# Rab3 GTPase-activating protein non-catalytic subunit isoform X1 (rab3gap2), Danio rerio [A0A8M6YTS4]

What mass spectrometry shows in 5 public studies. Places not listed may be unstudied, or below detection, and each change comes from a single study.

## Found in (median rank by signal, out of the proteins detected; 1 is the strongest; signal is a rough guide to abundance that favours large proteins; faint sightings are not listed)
PAC2 cells; rank 1800 of 6400 (1 study)
atrium; rank 2700 of 5300 (1 study)
ventricle; rank 2900 of 5000 (1 study)
larval trunk; rank 3400 of 6800 (1 study)
liver; rank 3000 of 5200 (1 study)
embryo; rank 3800 of 7700 (1 study)